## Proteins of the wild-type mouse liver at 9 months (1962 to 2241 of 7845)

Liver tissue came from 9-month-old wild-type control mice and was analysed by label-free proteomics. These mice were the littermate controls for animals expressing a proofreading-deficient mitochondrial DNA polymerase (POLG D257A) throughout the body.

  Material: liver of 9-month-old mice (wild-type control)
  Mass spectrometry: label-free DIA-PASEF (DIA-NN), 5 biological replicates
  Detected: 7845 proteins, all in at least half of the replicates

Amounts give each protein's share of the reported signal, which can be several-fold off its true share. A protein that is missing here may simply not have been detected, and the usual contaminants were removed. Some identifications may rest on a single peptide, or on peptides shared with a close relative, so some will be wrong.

| Gene | Protein name | Abundance (ppm) | Seen in |
| --- | --- | --- | --- |
| Rab9a | Ras-related protein Rab-9A | 54 | 5/5 |
| Uba6 | Ubiquitin-like modifier-activating enzyme 6 | 54 | 5/5 |
| Hnrnpr | Heterogeneous nuclear ribonucleoprotein Q | 54 | 5/5 |
| Herc4 | Probable E3 ubiquitin-protein ligase HERC4 | 54 | 5/5 |
| Cd1d1 | Antigen-presenting glycoprotein CD1d1 | 54 | 5/5 |
| Map3k19 | Mitogen-activated protein kinase kinase kinase 19 | 54 | 5/5 |
| Smpd2 | Sphingomyelin phosphodiesterase 2 | 54 | 5/5 |
| Tpm4 | Tropomyosin alpha-4 chain | 54 | 5/5 |
| Mrps31 | Small ribosomal subunit protein mS31 | 54 | 5/5 |
| Rock1 | Rho-associated protein kinase 1 | 54 | 5/5 |
| Ppp6r1 | Serine/threonine-protein phosphatase 6 regulatory subunit 1 | 54 | 5/5 |
| Ufm1 | Ubiquitin-fold modifier 1 | 54 | 5/5 |
| Pex16 | Peroxisomal membrane protein PEX16 | 53 | 5/5 |
| Mrpl39 | Large ribosomal subunit protein mL39 | 53 | 5/5 |
| Abhd16a | Phosphatidylserine lipase ABHD16A | 53 | 5/5 |
| Mycbp | c-Myc-binding protein | 53 | 5/5 |
| Nhlrc2 | NHL repeat-containing protein 2 | 53 | 5/5 |
| Tmem109 | Voltage-gated monoatomic cation channel TMEM109 | 53 | 5/5 |
| Bin1 | Myc box-dependent-interacting protein 1 | 53 | 5/5 |
| Tfam | Transcription factor A, mitochondrial | 53 | 5/5 |
| Serpinh1 | Serpin H1 | 53 | 5/5 |
| Emc3 | ER membrane protein complex subunit 3 | 53 | 5/5 |
| Dusp23 | Dual specificity protein phosphatase 23 | 53 | 5/5 |
| Smarca5 | SWI/SNF-related matrix-associated actin-dependent regulator of chromatin subfamily A member 5 | 53 | 5/5 |
| Npc2 | NPC intracellular cholesterol transporter 2 | 53 | 5/5 |
| Ppox | Protoporphyrinogen oxidase | 53 | 5/5 |
| Ppat | Amidophosphoribosyltransferase | 53 | 5/5 |
| Lama5 | Laminin subunit alpha-5 | 53 | 5/5 |
| Cul3 | Cullin-3 | 53 | 5/5 |
| Ssrp1 | FACT complex subunit SSRP1 | 53 | 5/5 |
| Clpp | ATP-dependent Clp protease proteolytic subunit, mitochondrial | 53 | 5/5 |
| Afg3l1 | Mitochondrial inner membrane m-AAA protease component AFG3L1 | 53 | 5/5 |
| Bola1 | BolA-like protein 1 | 53 | 5/5 |
| Pcbd2 | Pterin-4-alpha-carbinolamine dehydratase 2 | 53 | 5/5 |
| Tm9sf4 | Transmembrane 9 superfamily member 4 | 53 | 5/5 |
| Ndufa3 | NADH dehydrogenase [ubiquinone] 1 alpha subcomplex subunit 3 | 52 | 5/5 |
| Amfr | E3 ubiquitin-protein ligase AMFR | 52 | 5/5 |
| Abcb8 | Mitochondrial potassium channel ATP-binding subunit | 52 | 5/5 |
| Flnc | Filamin-C | 52 | 5/5 |
| Hp1bp3 | Heterochromatin protein 1-binding protein 3 | 52 | 5/5 |
| Thbs1 | Thrombospondin-1 | 52 | 5/5 |
| Birc6 | Dual E2 ubiquitin-conjugating enzyme/E3 ubiquitin-protein ligase BIRC6 | 52 | 5/5 |
| Ufd1 | Ubiquitin recognition factor in ER-associated degradation protein 1 | 52 | 5/5 |
| Rpl36a | Large ribosomal subunit protein eL42 | 52 | 5/5 |
| Anxa1 | Annexin A1 | 52 | 5/5 |
| Ergic1 | Endoplasmic reticulum-Golgi intermediate compartment protein 1 | 52 | 5/5 |
| Bcl2l13 | Bcl-2-like protein 13 | 52 | 5/5 |
| Ggcx | Vitamin K-dependent gamma-carboxylase | 52 | 5/5 |
| Bub3 | Mitotic checkpoint protein BUB3 | 52 | 5/5 |
| Igbp1 | Immunoglobulin-binding protein 1 | 52 | 5/5 |
| Slc22a1 | Solute carrier family 22 member 1 | 52 | 5/5 |
| Pik3ap1 | Phosphoinositide 3-kinase adapter protein 1 | 52 | 5/5 |
| Ogt | UDP-N-acetylglucosamine--peptide N-acetylglucosaminyltransferase 110 kDa subunit | 52 | 5/5 |
| Mrpl17 | Large ribosomal subunit protein bL17m | 52 | 5/5 |
| Atp1b3 | Sodium/potassium-transporting ATPase subunit beta-3 | 52 | 5/5 |
| Mrps9 | Small ribosomal subunit protein uS9m | 52 | 5/5 |
| Nbas | Neuroblastoma amplified sequence | 52 | 5/5 |
| Prpsap1 | Phosphoribosyl pyrophosphate synthase-associated protein 1 | 52 | 5/5 |
| Ubtf | Nucleolar transcription factor 1 | 52 | 5/5 |
| Nasp | Nuclear autoantigenic sperm protein | 51 | 5/5 |
| Psmb10 | Proteasome subunit beta type-10 | 51 | 5/5 |
| Ldb3 | LIM domain-binding protein 3 | 51 | 5/5 |
| Deptor | DEP domain-containing mTOR-interacting protein | 51 | 5/5 |
| Erc1 | ELKS/Rab6-interacting/CAST family member 1 | 51 | 5/5 |
| Amy1 | Alpha-amylase 1 | 51 | 5/5 |
| Gnai3 | Guanine nucleotide-binding protein G(i) subunit alpha-3 | 51 | 5/5 |
| Ppif | Peptidyl-prolyl cis-trans isomerase F, mitochondrial | 51 | 5/5 |
| Mmab | Corrinoid adenosyltransferase MMAB | 51 | 5/5 |
| Ric1 | Guanine nucleotide exchange factor subunit RIC1 | 51 | 5/5 |
| Oxnad1 | Oxidoreductase NAD-binding domain-containing protein 1 | 51 | 5/5 |
| Irf3 | Interferon regulatory factor 3 | 51 | 5/5 |
| Pgp | Glycerol-3-phosphate phosphatase | 51 | 5/5 |
| Sugt1 | Protein SGT1 homolog | 51 | 5/5 |
| Tnpo3 | Transportin-3 | 51 | 5/5 |
| Grn | Progranulin | 51 | 5/5 |
| Tbcb | Tubulin-folding cofactor B | 51 | 5/5 |
| Gltpd2 | Glycolipid transfer protein domain-containing protein 2 | 51 | 5/5 |
| Ptprd | Receptor-type tyrosine-protein phosphatase delta | 51 | 5/5 |
| Hexa | Beta-hexosaminidase subunit alpha | 51 | 5/5 |
| Prkaa2 | 5'-AMP-activated protein kinase catalytic subunit alpha-2 | 51 | 5/5 |
| Arl6ip5 | PRA1 family protein 3 | 51 | 5/5 |
| Sigmar1 | Sigma non-opioid intracellular receptor 1 | 51 | 5/5 |
| Coro1a | Coronin-1A | 51 | 5/5 |
| Hdhd2 | Haloacid dehalogenase-like hydrolase domain-containing protein 2 | 51 | 5/5 |
| Srr | Serine racemase | 51 | 5/5 |
| Dpp9 | Dipeptidyl peptidase 9 | 50 | 5/5 |
| Sarnp | SAP domain-containing ribonucleoprotein | 50 | 5/5 |
| Cyp2c68 | Cytochrome P450, family 2, subfamily c, polypeptide 68 | 50 | 5/5 |
| Lclat1 | Lysocardiolipin acyltransferase 1 | 50 | 5/5 |
| Xrn2 | 5'-3' exoribonuclease 2 | 50 | 5/5 |
| Tmx3 | Protein disulfide-isomerase TMX3 | 50 | 5/5 |
| Mmaa | Methylmalonic aciduria type A homolog, mitochondrial | 50 | 5/5 |
| Trip12 | E3 ubiquitin-protein ligase TRIP12 | 50 | 5/5 |
| Slc25a23 | Mitochondrial adenyl nucleotide antiporter SLC25A23 | 50 | 5/5 |
| Thop1 | Thimet oligopeptidase | 50 | 5/5 |
| Nckap1 | Nck-associated protein 1 | 50 | 5/5 |
| Ptma | Prothymosin alpha | 50 | 5/5 |
| Ptgs1 | Prostaglandin G/H synthase 1 | 50 | 5/5 |
| Nid2 | Nidogen-2 | 50 | 5/5 |
| Prkag1 | 5'-AMP-activated protein kinase subunit gamma-1 | 50 | 5/5 |
| Rbm39 | RNA-binding protein 39 | 50 | 5/5 |
| Bche | Cholinesterase | 50 | 5/5 |
| Slc3a2 | Amino acid transporter heavy chain SLC3A2 | 50 | 5/5 |
| Cops6 | COP9 signalosome complex subunit 6 | 50 | 5/5 |
| Dtx3l | E3 ubiquitin-protein ligase DTX3L | 50 | 5/5 |
| Tns2 | Tensin-2 | 50 | 5/5 |
| Mrpl37 | Large ribosomal subunit protein mL37 | 49 | 5/5 |
| Mtap | S-methyl-5'-thioadenosine phosphorylase | 49 | 5/5 |
| Col6a6 | Collagen alpha-6(VI) chain | 49 | 4/5 |
| Slmap | Sarcolemmal membrane-associated protein | 49 | 5/5 |
| Esyt2 | Extended synaptotagmin-2 | 49 | 5/5 |
| Mapk3 | Mitogen-activated protein kinase 3 | 49 | 5/5 |
| Gcsh | Glycine cleavage system H protein, mitochondrial | 49 | 5/5 |
| Fermt3 | Fermitin family homolog 3 | 49 | 5/5 |
| C5 | Complement C5 | 49 | 5/5 |
| Tom1 | Target of Myb1 membrane trafficking protein | 49 | 5/5 |
| Map2k4 | Dual specificity mitogen-activated protein kinase kinase 4 | 49 | 5/5 |
| Azgp1 | Zinc-alpha-2-glycoprotein | 49 | 5/5 |
| Glb1 | Beta-galactosidase | 49 | 5/5 |
| Timm8a1 | Mitochondrial import inner membrane translocase subunit Tim8 A | 49 | 5/5 |
| Gpld1 | Phosphatidylinositol-glycan-specific phospholipase D | 49 | 5/5 |
| Eml4 | Echinoderm microtubule-associated protein-like 4 | 49 | 5/5 |
| Khdrbs1 | KH domain-containing, RNA-binding, signal transduction-associated protein 1 | 49 | 5/5 |
| Ago2 | Protein argonaute-2 | 49 | 5/5 |
| Lnpep | Leucyl-cystinyl aminopeptidase | 49 | 5/5 |
| Nat8f5 | Probable N-acetyltransferase family 8 member 5 | 49 | 4/5 |
| Csnk2b | Casein kinase II subunit beta | 49 | 5/5 |
| M6pr | Cation-dependent mannose-6-phosphate receptor | 48 | 5/5 |
| Ankfy1 | Rabankyrin-5 | 48 | 5/5 |
| Clptm1 | Putative lipid scramblase CLPTM1 | 48 | 5/5 |
| Mrps27 | Small ribosomal subunit protein mS27 | 48 | 5/5 |
| Tbl2 | Transducin beta-like protein 2 | 48 | 5/5 |
| Fmo4 | Dimethylaniline monooxygenase [N-oxide-forming] 4 | 48 | 5/5 |
| Ubap2l | Ubiquitin-associated protein 2-like | 48 | 5/5 |
| Rock2 | Rho-associated protein kinase 2 | 48 | 5/5 |
| Ca14 | Carbonic anhydrase 14 | 48 | 5/5 |
| Pex6 | Peroxisomal ATPase PEX6 | 48 | 5/5 |
| Ctsc | Dipeptidyl peptidase 1 | 48 | 5/5 |
| Adh4 | All-trans-retinol dehydrogenase [NAD(+)] ADH4 | 48 | 5/5 |
| Pcna | Proliferating cell nuclear antigen | 48 | 5/5 |
| Hk1 | Hexokinase-1 | 48 | 5/5 |
| Rcc2 | Protein RCC2 | 48 | 5/5 |
| Ampd2 | AMP deaminase 2 | 48 | 5/5 |
| Dync1i2 | Cytoplasmic dynein 1 intermediate chain 2 | 48 | 5/5 |
| Arpc5l | Actin-related protein 2/3 complex subunit 5-like protein | 48 | 5/5 |
| Hook3 | Protein Hook homolog 3 | 48 | 5/5 |
| Pitpna | Phosphatidylinositol transfer protein alpha isoform | 48 | 5/5 |
| Rab21 | Ras-related protein Rab-21 | 48 | 5/5 |
| Dap | Death-associated protein 1 | 47 | 5/5 |
| Pgam2 | Phosphoglycerate mutase 2 | 47 | 5/5 |
| Snu13 | NHP2-like protein 1 | 47 | 5/5 |
| Spcs1 | Signal peptidase complex subunit 1 | 47 | 5/5 |
| Hcls1 | Hematopoietic lineage cell-specific protein | 47 | 5/5 |
| Puf60 | Poly(U)-binding-splicing factor PUF60 | 47 | 5/5 |
| Phf20l1 | PHD finger protein 20-like protein 1 | 47 | 5/5 |
| Safb2 | Scaffold attachment factor B2 | 47 | 5/5 |
| Mrpl12 | Large ribosomal subunit protein bL12m | 47 | 5/5 |
| Fam25a | Protein FAM25A | 47 | 5/5 |
| Arl1 | ADP-ribosylation factor-like protein 1 | 47 | 5/5 |
| Ckap5 | Cytoskeleton-associated protein 5 | 47 | 5/5 |
| Mtfp1 | Mitochondrial fission process protein 1 | 47 | 5/5 |
| Hdac1 | Histone deacetylase 1 | 47 | 5/5 |
| Cpne1 | Copine-1 | 47 | 5/5 |
| Gapvd1 | GTPase-activating protein and VPS9 domain-containing protein 1 | 47 | 5/5 |
| Uap1 | UDP-N-acetylhexosamine pyrophosphorylase | 47 | 5/5 |
| Setd3 | Actin-histidine N-methyltransferase | 47 | 5/5 |
| Slc29a1 | Equilibrative nucleoside transporter 1 | 47 | 5/5 |
| Scrn1 | Secernin-1 | 47 | 4/5 |
| Hk2 | Hexokinase-2 | 47 | 5/5 |
| Sar1a | small monomeric GTPase | 47 | 5/5 |
| Tmlhe | Trimethyllysine dioxygenase, mitochondrial | 47 | 5/5 |
| Pds5a | Sister chromatid cohesion protein PDS5 homolog A | 46 | 5/5 |
| Ccdc25 | Coiled-coil domain-containing protein 25 | 46 | 5/5 |
| Lmo7 | LIM domain only 7 | 46 | 5/5 |
| Tra2b | Transformer-2 protein homolog beta | 46 | 5/5 |
| Nans | N-acetylneuraminate-9-phosphate synthase | 46 | 5/5 |
| Gba1 | Lysosomal acid glucosylceramidase | 46 | 5/5 |
| Nup93 | Nuclear pore complex protein Nup93 | 46 | 5/5 |
| Rbm8a | RNA-binding protein 8A | 46 | 5/5 |
| Vac14 | Protein VAC14 homolog | 46 | 5/5 |
| Stom | Stomatin | 46 | 5/5 |
| Lpgat1 | Acyl-CoA:lysophosphatidylglycerol acyltransferase 1 | 46 | 5/5 |
| Ldlr | Low-density lipoprotein receptor | 46 | 5/5 |
| Erlin2 | Erlin-2 | 46 | 5/5 |
| Thtpa | Thiamine-triphosphatase | 46 | 5/5 |
| Mpi | Mannose-6-phosphate isomerase | 46 | 5/5 |
| Mrpl45 | Large ribosomal subunit protein mL45 | 46 | 5/5 |
| Tymp | Thymidine phosphorylase | 46 | 5/5 |
| Tmx1 | Thioredoxin-related transmembrane protein 1 | 46 | 5/5 |
| Washc5 | WASH complex subunit 5 | 46 | 5/5 |
| Vcpip1 | Deubiquitinating protein VCPIP1 | 46 | 5/5 |
| Nae1 | NEDD8-activating enzyme E1 regulatory subunit | 46 | 5/5 |
| Dcakd | Dephospho-CoA kinase domain-containing protein | 46 | 5/5 |
| Edf1 | Endothelial differentiation-related factor 1 | 46 | 5/5 |
| Tmem126a | Transmembrane protein 126A | 46 | 5/5 |
| Mapre1 | Microtubule-associated protein RP/EB family member 1 | 46 | 5/5 |
| Gtf2i | General transcription factor II-I | 45 | 5/5 |
| Emc8 | ER membrane protein complex subunit 8 | 45 | 5/5 |
| Ero1a | ERO1-like protein alpha | 45 | 5/5 |
| Trappc3 | Trafficking protein particle complex subunit 3 | 45 | 5/5 |
| Tap1 | Antigen peptide transporter 1 | 45 | 5/5 |
| Nudt8 | Mitochondrial coenzyme A diphosphatase NUDT8 | 45 | 5/5 |
| Prkra | Interferon-inducible double-stranded RNA-dependent protein kinase activator A | 45 | 5/5 |
| Tpp1 | Tripeptidyl-peptidase 1 | 45 | 5/5 |
| Emilin1 | EMILIN-1 | 45 | 5/5 |
| Dcaf8 | DDB1- and CUL4-associated factor 8 | 45 | 5/5 |
| Nme3 | Nucleoside diphosphate kinase 3 | 45 | 5/5 |
| Mtch1 | Mitochondrial carrier homolog 1 | 45 | 5/5 |
| Manba | Beta-mannosidase | 45 | 5/5 |
| Copz1 | Coatomer subunit zeta-1 | 45 | 5/5 |
| Ppie | Peptidyl-prolyl cis-trans isomerase E | 45 | 5/5 |
| Rnaset2a/Rnaset2b | Ribonuclease T2-A | 45 | 5/5 |
| Xrcc5 | X-ray repair cross-complementing protein 5 | 45 | 5/5 |
| Ddx23 | Probable ATP-dependent RNA helicase DDX23 | 45 | 5/5 |
| Rbp4 | Retinol-binding protein 4 | 45 | 5/5 |
| Fcgr2 | Low affinity immunoglobulin gamma Fc region receptor II | 45 | 5/5 |
| Naglu | Alpha-N-acetylglucosaminidase | 45 | 5/5 |
| Slc38a4 | Sodium-coupled neutral amino acid transporter 4 | 45 | 5/5 |
| Cisd3 | CDGSH iron-sulfur domain-containing protein 3, mitochondrial | 45 | 5/5 |
| Pnpla8 | Calcium-independent phospholipase A2-gamma | 44 | 5/5 |
| Cyp17a1 | Steroid 17-alpha-hydroxylase/17,20 lyase | 44 | 5/5 |
| Tm7sf2 | Delta(14)-sterol reductase TM7SF2 | 44 | 5/5 |
| Ei24 | Etoposide-induced protein 2.4 | 44 | 5/5 |
| Ccar1 | Cell division cycle and apoptosis regulator protein 1 | 44 | 5/5 |
| Vps4a | Vacuolar protein sorting-associated protein 4A | 44 | 5/5 |
| Mcfd2 | Multiple coagulation factor deficiency protein 2 homolog | 44 | 5/5 |
| Syne1 | Nesprin-1 | 44 | 5/5 |
| Vps35l | VPS35 endosomal protein-sorting factor-like | 44 | 5/5 |
| Arhgef1 | Rho guanine nucleotide exchange factor 1 | 44 | 5/5 |
| Csrp3 | Cysteine and glycine-rich protein 3 | 44 | 5/5 |
| Zyx | Zyxin | 44 | 5/5 |
| Rtn3 | Reticulon-3 | 44 | 5/5 |
| Casp8 | Caspase-8 | 44 | 5/5 |
| Gnpat | Dihydroxyacetone phosphate acyltransferase | 44 | 5/5 |
| Akr1c12 | Aldo-keto reductase family 1, member C12 | 44 | 5/5 |
| Sephs1 | Selenide, water dikinase 1 | 44 | 5/5 |
| Spcs3 | Signal peptidase complex subunit 3 | 44 | 5/5 |
| Ece1 | Endothelin-converting enzyme 1 | 44 | 5/5 |
| Q91Z58 | Uncharacterized protein C6orf132 homolog | 44 | 5/5 |
| Kpna6 | Importin subunit alpha-7 | 44 | 5/5 |
| Eif3k | Eukaryotic translation initiation factor 3 subunit K | 44 | 5/5 |
| Timm50 | Mitochondrial import inner membrane translocase subunit TIM50 | 44 | 5/5 |
| Brcc3 | Lys-63-specific deubiquitinase BRCC36 | 44 | 5/5 |
| Aimp2 | Aminoacyl tRNA synthase complex-interacting multifunctional protein 2 | 44 | 5/5 |
| Bcs1l | Mitochondrial chaperone BCS1 | 44 | 5/5 |
| Mon2 | Protein MON2 homolog | 43 | 5/5 |
| Ppp3ca | Protein phosphatase 3 catalytic subunit alpha | 43 | 5/5 |
| Twf2 | Twinfilin-2 | 43 | 5/5 |
| Lars2 | Probable leucine--tRNA ligase, mitochondrial | 43 | 5/5 |
| Smu1 | WD40 repeat-containing protein SMU1 | 43 | 5/5 |
| Fxr1 | RNA-binding protein FXR1 | 43 | 5/5 |
| Cpn2 | Carboxypeptidase N subunit 2 | 43 | 5/5 |
| Fam136a | Protein FAM136A | 43 | 5/5 |
| Atp6v1c1 | V-type proton ATPase subunit C 1 | 43 | 5/5 |
| Sfxn5 | Sideroflexin-5 | 43 | 5/5 |
| Faf2 | FAS-associated factor 2 | 43 | 5/5 |
| Mrpl4 | Large ribosomal subunit protein uL4m | 43 | 5/5 |
| Hgs | Hepatocyte growth factor-regulated tyrosine kinase substrate | 43 | 5/5 |
| Psmb8 | Proteasome subunit beta type-8 | 43 | 5/5 |
| Slco2b1 | Solute carrier organic anion transporter family member 2B1 | 43 | 5/5 |
| Apoc3 | Apolipoprotein C-III | 43 | 5/5 |
| Sgta | Small glutamine-rich tetratricopeptide repeat-containing protein alpha | 43 | 5/5 |
| Tm9sf2 | Transmembrane 9 superfamily member 2 | 43 | 5/5 |
| Drg2 | Developmentally-regulated GTP-binding protein 2 | 43 | 5/5 |
| Atp2b1 | Plasma membrane calcium-transporting ATPase 1 | 43 | 5/5 |
| Ccar2 | Cell cycle and apoptosis regulator protein 2 | 43 | 5/5 |
| Efl1 | Elongation factor-like GTPase 1 | 43 | 5/5 |
| Ppt1 | Palmitoyl-protein thioesterase 1 | 43 | 5/5 |
| Ascc3 | Activating signal cointegrator 1 complex subunit 3 | 43 | 5/5 |
| Rab3gap1 | Rab3 GTPase-activating protein catalytic subunit | 43 | 5/5 |
| Mecp2 | Methyl-CpG-binding protein 2 | 43 | 5/5 |
| Kgd4 | Alpha-ketoglutarate dehydrogenase component 4 | 43 | 5/5 |
| Abcf2 | ATP-binding cassette sub-family F member 2 | 42 | 5/5 |
| Pfdn2 | Prefoldin subunit 2 | 42 | 5/5 |
| Cyp4f13 | Cytochrome P450 CYP4F13 | 42 | 5/5 |
| Ddx19a | ATP-dependent RNA helicase DDX19A | 42 | 5/5 |
| Acyp1 | Acylphosphatase-1 | 42 | 5/5 |
| Prkaa1 | 5'-AMP-activated protein kinase catalytic subunit alpha-1 | 42 | 5/5 |
| Htra2 | Serine protease HTRA2, mitochondrial | 42 | 5/5 |
| Chkb | Choline/ethanolamine kinase | 42 | 5/5 |